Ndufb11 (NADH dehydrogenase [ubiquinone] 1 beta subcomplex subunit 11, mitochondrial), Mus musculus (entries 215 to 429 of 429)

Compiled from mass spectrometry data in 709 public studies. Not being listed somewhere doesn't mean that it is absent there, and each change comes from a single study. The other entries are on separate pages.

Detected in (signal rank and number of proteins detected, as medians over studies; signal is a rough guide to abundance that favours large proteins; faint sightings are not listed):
blood progenitor cells  no. 3200 of 8300 (1 study)
activated B cells  no. 3100 of 7800 (2 studies, 1700 to 4400)
IMG microglial cells  no. 3100 of 7700 (2 studies, 2800 to 3400)
cortical thymic epithelial cells  no. 1900 of 2900 (1 study)
CD4+ T cells  no. 3000 of 7100 (7 studies, 1300 to 4300)
bone marrow pro/pre-B cells  no. 2300 of 4200 (1 study)
CLU177 cells  no. 2300 of 4100 (1 study)
mast cells  no. 2900 of 6600 (1 study)
MutuDC cells  no. 2900 of 6400 (1 study)
cultured microglia  no. 3000 of 7000 (1 study)
distal colon  no. 2800 of 6000 (1 study)
cultured hippocampal neurons  no. 2400 of 4400 (1 study)
spermatogonia  no. 3100 of 7300 (1 study)
spleen B cells  no. 2800 of 5900 (2 studies, 2400 to 3200)
NIH-3T3 cells  no. 2600 of 5300 (4 studies, 1300 to 2900)
sublingual gland  no. 2300 of 3900 (1 study)
proximal colon  no. 2800 of 5900 (1 study)
immortalized macrophages  no. 2600 of 4900 (1 study)
cortical cultures (Mus musculus with Human alphaherpesvirus 1)  no. 2400 of 4100 (1 study)
forepaw  no. 2200 of 3500 (1 study)
peritoneal macrophages  no. 3200 of 6800 (1 study)
NSC-34 cells  no. 3100 of 6300 (1 study)
activated CD4+ T cells  no. 2600 of 4600 (2 studies, 2400 to 2800)
small cell lung cancer cells  no. 2900 of 5700 (1 study)
E0771 cells  no. 3000 of 6000 (1 study)
Ba/F3 cells  no. 2900 of 5700 (1 study)
LM3 cells  no. 3000 of 5800 (1 study)
thoracic aorta  no. 2600 of 4400 (2 studies, 330 to 5000)
pericytes  no. 2800 of 5000 (1 study)
spinal cord stem cell cultures  no. 2800 of 4900 (1 study)
cortical neurons (Mus musculus with West Nile virus)  no. 2800 of 4800 (1 study)
B cells  no. 3300 of 6800 (2 studies, 2300 to 4400)
mammary xenograft tumor (Homo sapiens with Mus musculus)  no. 3700 of 8100 (1 study)
Th2 cells  no. 3500 of 7200 (1 study)
skin fibroblasts  no. 3000 of 5400 (1 study)
MH22a cells  no. 3300 of 6300 (1 study)
ML-1 cells  no. 3400 of 7000 (1 study)
cortical cultures  no. 2700 of 4200 (1 study)
alveolar type 2 cells  no. 2500 of 3700 (1 study)
Th17 cells  no. 2900 of 4600 (2 studies, 2000 to 3700)
alveolar macrophages  no. 2700 of 4000 (1 study)
preosteoclasts  no. 3200 of 5600 (1 study)
lung fibroblasts  no. 3600 of 7100 (1 study)
mini-oocytes  no. 3400 of 6000 (1 study)
T-cell blasts  no. 2900 of 4100 (1 study)
N9 microglia  no. 3500 of 6300 (1 study)
head  no. 3400 of 5800 (1 study)
B16 cells  no. 3500 of 5600 (1 study)
lung tumor  no. 3300 of 5000 (2 studies, 3100 to 3600)
splenic red pulp macrophages  no. 3800 of 6400 (1 study)
blood myeloid cells  no. 3700 of 6000 (1 study)
AML cells  no. 3600 of 5600 (1 study)
gastruloids  no. 3500 of 5000 (1 study)
spermatocytes  no. 4100 of 7000 (1 study)
round spermatids  no. 3900 of 6100 (2 studies, 3600 to 4200)
hepatoma cells  no. 4800 of 8600 (1 study)
lymph node T cells  no. 4500 of 7000 (1 study)

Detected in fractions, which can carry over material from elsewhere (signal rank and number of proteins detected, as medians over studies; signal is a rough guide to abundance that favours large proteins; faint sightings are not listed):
brown adipocytes, mitochondria  no. 68 of 3200 (1 study)
skeletal muscle, soluble fraction  no. 100 of 3100 (1 study)
striatum, synaptic membranes  no. 120 of 2700 (2 studies, 110 to 120)
prefrontal cortex, synaptic membranes  no. 130 of 3100 (1 study)
testis, extracellular vesicles  no. 58 of 500 (1 study)
hippocampus, P2 membrane fraction  no. 200 of 2900 (1 study)
cerebellum, synaptic membranes  no. 270 of 3000 (1 study)
heart, mitochondria  no. 150 of 890 (13 studies, middle half 120 to 200)
skeletal muscle, mitochondria  no. 130 of 680 (2 studies, 13 to 250)
hippocampus, synaptic membranes  no. 280 of 2900 (1 study)
heart, membranes  no. 330 of 3800 (2 studies, 160 to 500)
striatum, synaptosomes  no. 370 of 4300 (2 studies, 190 to 550)
retina, membranes  no. 380 of 4200 (1 study)
heart, integral membranes  no. 190 of 1100 (1 study)
liver, membranes  no. 350 of 3500 (1 study)
skeletal muscle, insoluble fraction  no. 260 of 1800 (1 study)
hepatic stellate cells, membranes  no. 390 of 3900 (1 study)
brown adipose tissue, mitochondria  no. 220 of 1200 (5 studies, 180 to 340)
GT1-7 cells, mitochondria  no. 410 of 3400 (1 study)
brain, synaptic vesicles  no. 410 of 3100 (1 study)
hippocampus, autophagic vesicles  no. 320 of 1800 (1 study)
skeletal muscle, integral membranes  no. 260 of 1100 (1 study)
GT1-7 cells, light organelle pellet  no. 480 of 3500 (1 study)
liver, mitochondria  no. 400 of 2400 (3 studies, 330 to 740)
brain and spinal cord, myelin  no. 550 of 4400 (1 study)
heart left ventricle, soluble fraction  no. 520 of 3800 (1 study)
cortical neuron soma, soma  no. 640 of 5800 (1 study)
cerebral cortex, synaptosomes  no. 690 of 6400 (2 studies, 440 to 940)
brain, synaptoneurosomes  no. 600 of 4300 (1 study)
synaptosomes  no. 470 of 2300 (2 studies, 460 to 470)
kidney, extracted fraction  no. 480 of 2300 (1 study)
brain microvessels, microvascular fragments  no. 970 of 9100 (1 study)
kidney, integral membranes  no. 430 of 1700 (1 study)
kidney tubular epithelial cells, mitochondria  no. 380 of 1400 (1 study)
brain, mitochondria  no. 500 of 2400 (3 studies, 350 to 790)
frontal cortex, synaptosomes  no. 550 of 2800 (1 study)
inferior colliculus, synaptosome-enriched P2 fraction  no. 730 of 4700 (1 study)
hippocampus, synaptosomes  no. 670 of 3900 (6 studies, 260 to 1200)
embryonic stem cells, nucleus  no. 900 of 6700 (1 study)
retina photoreceptor segments, photoreceptor segments  no. 610 of 3000 (1 study)
kidney, mitochondria  no. 440 of 1600 (1 study)
cerebral cortex, synaptoneurosomes  no. 840 of 5500 (2 studies, 460 to 1200)
brain, myelin  no. 460 of 1600 (1 study)
cortical neuron neurites, neurites  no. 800 of 4500 (1 study)
heart, decellularized extracellular matrix  no. 610 of 2600 (1 study)
bone marrow, membranes  no. 1100 of 8500 (1 study)
intestinal organoids, mitochondria  no. 640 of 2700 (1 study)
brain, membranes  no. 820 of 4000 (2 studies, 260 to 1400)
liver, cytoplasm  no. 1100 of 6600 (1 study)
striatum synaptosomes, synaptosomes  no. 660 of 2500 (1 study)
C2C12 cells, nucleus  no. 1100 of 5800 (1 study)
gonadal white adipocytes, culture medium  no. 1300 of 6900 (1 study)
gastrocnemius muscle, soluble fraction  no. 1200 of 4300 (1 study)
stem cells, chromatin  no. 1300 of 4300 (1 study)
small intestinal epithelial cells, membranes  no. 1600 of 6400 (1 study)
cerebral cortex, cytosol  no. 2000 of 8200 (1 study)

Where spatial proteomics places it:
mitochondrion  cortical neurons, primary neurons, liver, E14TG2a cells

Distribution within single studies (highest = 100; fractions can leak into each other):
skeletal muscle 100, heart 66, kidney 49, liver 40, down to lung 17
kidney 100, liver 56, brain 49
kidney 100, lung 13, thymus 5, spleen 4
late 1-cell embryo 100, 4-cell embryo 66, MII oocytes 61, late 2-cell embryo 60, down to blastocyst 14
skeletal muscle 100, muscle-tendon junction 98, tendon 34
kidney 100, brain 56, liver 51
dorsal spinal cord 100, dorsal root ganglion 35, sciatic nerve 23, paw skin 20
retina 100, cone photoreceptors 77, rod photoreceptors 12
fractions of 4T1 cells: 2800 g pellet 100, motile vesicles 36, large extracellular vesicles 27, blebbisomes 26, down to small extracellular vesicles 1

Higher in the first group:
Myc knockout vs control — splenic follicular B cells from mice, sorted and activated in culture with anti-IgM and IL-4 for 24 h — 1.9x (n=3)
voluntary wheel running vs sedentary, male mice at ZT4 — biceps femoris muscle of young mice — 1.6x (n=3)
voluntary wheel running vs sedentary, female mice at ZT4 — biceps femoris muscle of young mice — 1.7x (n=3)
methyl beta-cyclodextrin (24 h) vs vehicle — membrane fraction of bone marrow cells from INR leukemic mice cultured ex vivo — 1.6x (n=3)
4 weeks vs 1 week of age — brain of C57BL/6J mice — 2.3x (n=9)
12 weeks high-fat diet vs chow diet, in wild type — brown adipose tissue of mice — 1.8x (n=4)
Zbed6 knockout vs wild type — C2C12 mouse myoblast cells — 1.9x
CYLD-deficient vs wild-type, day 3 of reprogramming — mouse embryonic fibroblasts and early iPSC colonies during reprogramming with Yamanaka factors — 1.6x (n=3)
CYLD-deficient vs wild-type, day 4 of reprogramming — mouse embryonic fibroblasts and early iPSC colonies during reprogramming with Yamanaka factors — 1.6x (n=3)
cycloheximide (9 h) vs untreated (9 h) — cultured early preimplantation embryos of mice — 1.9x (n=2)
voluntary wheel running vs sedentary, male mice at ZT4 — gastrocnemius muscle of young mice — 1.5x (n=3)
4 weeks vs 1 week of age — kidney of C57BL/6J mice — 3x (n=10)
late 1-cell embryo vs MII oocyte — mouse oocytes and preimplantation embryos — 1.6x (n=3)
postnatal day 1 vs embryonic day 15.5, wild type — whole lenses of postnatal day 1 C57BL/6J mice vs whole lenses of embryonic day 15.5 C57BL/6J mice — 1.4x (n=3)
AML1-ETO-driven vs MLL-AF9-driven leukemia — leukemia stem cell-enriched GFP+Kit+ bone marrow cells from mice transplanted with LSK cells transduced with an oncogene — 1.5x (n=4)
24 h 2D culture of primary hepatocytes vs whole liver — primary hepatocytes isolated from liver of adult male C57BL/6NTac mice and 2D-cultured vs liver of adult male C57BL/6NTac mice — 2.9x (n=8)
zileuton vs vehicle gel, both with imiquimod — back skin of adult mice — 1.6x (n=6)
early pachytene vs zygotene spermatocytes — sorted male germ cells from mouse testis — 1.5x (n=3)
cold (5 °C) vs thermoneutral (30 °C), 3 weeks — subcutaneous white adipose tissue of male C57BL/6J mice — 3.7x (n=5)

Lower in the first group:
Lactobacillus reuteri lysate vs untreated, day 8 of differentiation — 3T3-L1 adipocytes differentiated in culture — 1.7x (n=4)
TLR9 ligand added vs none, in wild-type B cells stimulated with anti-IgM and anti-CD40 — splenic CD23+ B cells from mice, purified and stimulated in vitro — 1.5x (n=4)
TLR9 ligand added vs none, in Rock1 knockout B cells stimulated with anti-IgM and anti-CD40 — splenic CD23+ B cells from mice, purified and stimulated in vitro — 1.7x (n=4)
CR2-Crry vs vehicle after repetitive mild closed head injury — brain of adult male C57BL/6 mice — 1.5x (n=5)
cold (6 °C) for 7 days vs thermoneutrality (30 °C) — crude mitochondrial fraction from brown adipose tissue of adult mice — 1.7x (n=3)
germline Ucp1 knockout vs wild type — brown adipose tissue of adult mice — 1.9x (n=8)
T-cadherin siRNA vs control siRNA — C2C12 mouse myotubes — 1.6x (n=4)
sorafenib vs DMSO — C2C12 mouse myotubes — 2.1x (n=3)
FOXK1 overexpression vs empty vector, non-stimulated — primary CD4+ T cells from mice transduced with a Foxk1 vector vs primary CD4+ T cells from mice transduced with an empty vector — 1.6x (n=4)
CD3/CD28 activation for 48 h vs non-stimulated, empty vector — primary CD4+ T cells from mice transduced with an empty vector — 2.1x (n=4)
CD3/CD28 stimulation for 48 h vs not stimulated, Foxk1 knockout — CD8+ T cells from wild-type mice — 4.5x (n=4)
wild-type C. rodentium-attached cells (6 dpi) vs uninfected — EpCAM+ colonic epithelial cells sorted from distal colon of C57BL/6 mice — 1.7x (n=3)
CRM12 C. rodentium-attached cells (6 dpi) vs uninfected — EpCAM+ colonic epithelial cells sorted from distal colon of C57BL/6 mice — 1.4x (n=3)
Usp30 knockout vs wild type, IL-2 maintained — in vitro activated cytotoxic T lymphocytes from mouse, maintained in IL-2 — 4.5x (n=4)
Usp30 knockout vs wild type, both restimulated with anti-CD3 for 4.5 h — in vitro activated cytotoxic T lymphocytes from mouse, maintained in IL-2 — 5.6x (n=4)
Usp30 knockout vs wild type, both restimulated with anti-CD3 for 4.5 h plus cycloheximide — in vitro activated cytotoxic T lymphocytes from mouse, maintained in IL-2 — 5x (n=4)
day 3 vs day 0 of reprogramming, wild-type — mouse embryonic fibroblasts and early iPSC colonies during reprogramming with Yamanaka factors — 1.9x (n=3)
day 3 vs day 0 of reprogramming, CYLD-deficient — mouse embryonic fibroblasts and early iPSC colonies during reprogramming with Yamanaka factors — 1.5x (n=3)
Clpp knockout vs wild type — heart mitochondria isolated from 17-week-old mice — 1.6x (n=3)
Ssbp1 knockout vs control — ultrapure mitochondria isolated from hearts of 11-week-old mice — 3.4x (n=5)
Ssbp1 knockout vs control — ultrapure mitochondria isolated from hearts of 17-week-old mice — 4.8x (n=5)
heterozygous Chchd10 mutant knock-in vs wild type — heart tissue of mice — 2.8x (n=4)
Tfam knockout vs control — Percoll-purified mitochondria from hearts of mice — 3.1x (n=2)
Mterf4 knockout vs control — Percoll-purified mitochondria from hearts of mice — 3.4x (n=4)
Lrpprc knockout vs control — Percoll-purified mitochondria from hearts of mice — 1.5x (n=3)
Twnk knockout vs control — Percoll-purified mitochondria from hearts of mice — 4.7x (n=3)
Lrpprc knockout vs control at 7 weeks of age — Percoll-purified mitochondria from hearts of mice — 1.8x (n=4)
Slirp knockout vs wild type — Percoll-purified heart mitochondria of 12-week-old C57BL/6N mice — 1.6x (n=5)
AAV wild-type Rbm20 vs PBS, in wild-type mice — hearts of mice — 1.3x (n=4)
Taz knockout vs wild type, both on regular chow — heart of mice fed regular chow or nicotinamide riboside chow — 1.8x (n=6)
Rbm20 P635L knock-in vs wild type — NP-40 soluble fraction of left ventricles of 14-17 week old mice — 1.8x (n=6)
Rbm20 R636Q knock-in vs wild type — NP-40 soluble fraction of left ventricles of 14-17 week old mice — 2.7x (n=6)
cardiomyocyte Rhot1/2 knockout vs control, at 4 weeks of age — left ventricular heart tissue of mice with cardiomyocyte-selective Rhot1/2 deletion or controls — 1.7x (n=6)
LPS (6 h) vs untreated — immortalized mouse macrophages (wild type) — 1.9x (n=3)
LPS (24 h) vs untreated — immortalized mouse macrophages (wild type) — 1.9x (n=3)
LPS (6 h) vs untreated, in MARCKS knockout cells — immortalized mouse macrophages with CRISPR MARCKS knockout — 1.7x (n=3)
LPS (24 h) vs untreated, in MARCKS knockout cells — immortalized mouse macrophages with CRISPR MARCKS knockout — 1.8x (n=3)
wild-type Citrobacter rodentium infection vs uninfected — intestinal epithelial cells isolated from the colon of mice — 1.3x (n=2)
unilateral ureteral obstruction vs sham operation — kidney of adult mice — 3.7x (n=5)
DEN-induced tumor vs nontumor tissue of DEN-treated mice — mitochondria isolated from liver of adult C3H/HeJ mice — 2x (n=9)
Apc/Smad4 intestinal cancer cachexia vs wild-type littermates, males — liver of C57BL/6N-background mice — 1.5x (n=2)
IMT vs vehicle, both on a chow diet — liver tissue of adult male C57BL/6N mice on a chow diet — 1.9x (n=3)
IMT vs vehicle, both on a high-fat diet — liver tissue of adult male C57BL/6N mice on a high-fat diet — 2.2x (n=3)
IMT vs vehicle, both on a chow diet — ultrapure mitochondria isolated from liver of adult male C57BL/6N mice on a chow diet — 1.8x (n=3)
IMT vs vehicle, both on a high-fat diet — ultrapure mitochondria isolated from liver of adult male C57BL/6N mice on a high-fat diet — 2.2x (n=3)
Neisseria OMVs (50 µg/mL, 24 h) vs PBS — mouse macrophages in culture — 1.7x (n=3)
tirapazamine-resistant subline (kept in 5 µM tirapazamine) vs parental line — mouse MH22a hepatoma cells — 1.8x (n=3)
Pkp2 conditional knockout vs control — right ventricle of mice — 1.6x (n=5)
CAG-TFAM overexpression vs control — skeletal muscle of C57BL/6N mice — 3.7x (n=4)
glutamatergic neuron-specific Fbxo7 knockout vs wild type — synaptic membrane fraction from striatum of mice — 1.6x (n=3)
high-fat diet vs control diet — visceral white adipose tissue of adult male C57BL/6 mice — 1.9x (n=6)

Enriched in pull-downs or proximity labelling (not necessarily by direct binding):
astrocyte TurboID endfoot pull-down vs tdTomato control pull-down, both PBS-injected — streptavidin pull-downs of biotinylated proteins from isolated cortical blood vessels of adult mice with astrocyte-specific AAV expression — 2.6x (n=3)
astrocyte TurboID endfoot pull-down vs tdTomato control pull-down, both LPS-injected — streptavidin pull-downs of biotinylated proteins from isolated cortical blood vessels of adult mice with astrocyte-specific AAV expression — 2.8x (n=3)
Nb381-DBF (GRID2-targeted) vs MBF-COOH photosensitizer — biotin-labeled proteins enriched from mouse cerebellum after in vivo photo-proximity labeling with labeling reagent 2 — 2.3x (n=2)
CLOCK pull-down vs IgG control, ZT7 — chromatin immunoprecipitates from formaldehyde-crosslinked lung of C57BL/6N mice — quantified only in CLOCK ZT7 (n=3)

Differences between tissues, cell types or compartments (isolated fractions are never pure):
MoVes vs small EVs — extracellular vesicles from mouse 4T1 breast cancer cells — 120x higher (n=3)
dorsal spinal cord vs dorsal root ganglia — Mus musculus — 2.9x higher (n=6)
heart vs brown adipose tissue — Mus musculus mitochondria — 2.4x higher (n=5)
heart vs skeletal muscle — Mus musculus — 1.5x lower (n=4)
kidney vs brain — Mus musculus — 2x higher (n=2)
kidney vs brain — Mus musculus — 1.8x higher (n=2)
kidney vs liver, ZT4 — Mus musculus nuclear extract — 2.6x higher (n=3)
liver vs heart — Mus musculus mitochondria — 2.6x lower (n=5)
lung vs kidney — Mus musculus — 9.2x lower (n=3)
lung vs liver, ZT10 — Mus musculus nuclear extract — 2.5x lower (n=3)
pDC vs cDC2 — Mus musculus — 2.5x higher (n=4)
podocytes vs endothelial cells — Mus musculus — 1.6x higher (n=5)
outer nuclear layer vs photoreceptor segments, in control mice — Mus musculus — 3.6x lower (n=6)
right atrium vs right ventricle — heart tissue of mice — 1.7x lower (n=3)
epithelial cell-enriched fraction vs whole jejunum tissue — Mus musculus — 1.6x higher (n=9)
exosomes vs parental cell lysate — Mus musculus T-cell blasts — 6.4x higher (n=3)
tendon vs central muscle — soleus muscle of mice, dissected into parts — 2.9x lower (n=4)
tendon vs muscle-tendon junction — soleus muscle of mice, dissected into parts — 2.9x lower (n=4)